== Protein kinase, putative (PF3D7_0926100) in Plasmodium falciparum [Q8I2P8] ==

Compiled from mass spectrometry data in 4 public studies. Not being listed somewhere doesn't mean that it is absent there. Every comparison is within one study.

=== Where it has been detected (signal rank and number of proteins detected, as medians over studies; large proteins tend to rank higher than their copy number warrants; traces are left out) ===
gametocytes — no. 1400 of 4300 (1 study)
asexual blood stage (Plasmodium falciparum with Homo sapiens) — no. 2500 of 5900 (1 study)
cultured cells — no. 2300 of 3800 (2 studies)

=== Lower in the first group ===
Plasmodium falciparum gametocytes in cultured human red blood cells; GD1 knockout vs wild type, day 5: 1.5× (n=5)

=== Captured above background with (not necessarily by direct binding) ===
streptavidin pull-downs from Plasmodium falciparum PfPhIL1-BirA-GFP blood-stage parasites vs streptavidin pull-downs from Plasmodium falciparum 3D7 blood-stage parasites; PhIL1-BirA-GFP with biotin vs wild-type 3D7 with biotin: 3.3× (n=2)